Title: APZ42_017595 – 26S proteasome non-ATPase regulatory subunit 1, Daphnia magna

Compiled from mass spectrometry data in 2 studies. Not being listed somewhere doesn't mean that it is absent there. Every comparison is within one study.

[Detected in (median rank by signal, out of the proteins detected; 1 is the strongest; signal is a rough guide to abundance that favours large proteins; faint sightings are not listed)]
whole organism; no. 350 of 2300 (1 study)
gut; no. 940 of 5000 (1 study)
whole body; no. 1000 of 4400 (1 study)